Dym Dymeclin, Rattus norvegicus [B4F766]

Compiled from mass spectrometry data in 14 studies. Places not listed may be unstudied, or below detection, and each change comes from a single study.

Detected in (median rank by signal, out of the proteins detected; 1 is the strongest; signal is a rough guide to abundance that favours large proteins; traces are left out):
trigeminal ganglion [rank 1100 of 4800 (1 study)]
PC12 cells [rank 1300 of 3900 (1 study)]
spermatids [rank 2000 of 4200 (1 study)]
prostate [rank 2100 of 3900 (1 study)]
spermatocytes [rank 2300 of 4300 (1 study)]
INS-1E cells [rank 4100 of 10000 (1 study)]
testis [rank 3400 of 5600 (1 study)]
NR8383 cells [rank 3600 of 6000 (1 study)]
spinal cord [rank 4000 of 6600 (3 studies, 3300 to 4300)]
heart [rank 4200 of 6700 (1 study)]
left atrium [rank 3900 of 5600 (1 study)]
frontal cortex [rank 4400 of 6700 (1 study)]

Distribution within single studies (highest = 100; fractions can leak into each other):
fractions of INS-1E cells: membranes 100, whole 70, cytoplasm 58, nucleus 29

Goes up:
rat INS-1E insulinoma cells | thapsigargin 200 nM (24 h) vs untreated | 2.6× (n=2)

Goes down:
rat alveolar macrophage NR8383 cells | iE-DAP (24 h) vs untreated | 1.5× (n=4)

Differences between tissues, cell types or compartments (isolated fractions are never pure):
Rattus norvegicus INS-1E cells | cytoplasm vs total lysate | 1.6× lower (n=3)
Rattus norvegicus INS-1E cells | nucleus vs total lysate | 2.6× lower (n=3)